## Drosophila melanogaster Cpr60D (Cuticular protein 60D, isoform A) [Q8MLN7]

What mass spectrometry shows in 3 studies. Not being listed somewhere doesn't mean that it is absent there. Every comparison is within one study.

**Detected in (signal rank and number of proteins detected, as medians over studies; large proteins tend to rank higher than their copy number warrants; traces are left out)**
prepupa | rank 89 of 6900 (1 study)
larva | rank 980 of 5100 (2 studies, 200 to 1800)
head | rank 2300 of 3800 (1 study)

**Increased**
POLγ exonuclease-deficient mtDNA mutator vs tamas wild-type control — fat body of third instar Drosophila melanogaster larvae — 6.7-fold (n=4)